Tc00.1047053509499.14 – thioredoxin-dependent peroxiredoxin, Trypanosoma cruzi [Q4CX87]

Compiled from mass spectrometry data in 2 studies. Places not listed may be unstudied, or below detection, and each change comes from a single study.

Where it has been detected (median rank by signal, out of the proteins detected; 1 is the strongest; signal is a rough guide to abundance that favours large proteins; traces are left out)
amastigotes; rank 50 of 4700 (1 study)
epimastigotes; rank 64 of 7500 (1 study)
trypomastigotes; rank 67 of 3400 (1 study)
cultured cells; rank 100 of 1900 (1 study)
cultured cells; rank 170 of 1900 (1 study)